## LOC_Os12g31380 – Translation initiation factor eIF2B subunit alpha, Oryza sativa

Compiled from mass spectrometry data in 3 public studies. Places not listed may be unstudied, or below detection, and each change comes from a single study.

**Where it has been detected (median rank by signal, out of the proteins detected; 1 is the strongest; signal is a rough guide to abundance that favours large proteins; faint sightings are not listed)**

leaf (Oryza sativa with Magnaporthe oryzae) — #1600 of 2300 (1 study)
leaf — #3000 of 6200 (3 studies, 1700 to 5000)
seed — #3200 of 6000 (1 study)

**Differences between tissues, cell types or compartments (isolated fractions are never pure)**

Oryza sativa; seed vs leaf: 1.7× higher (n=3)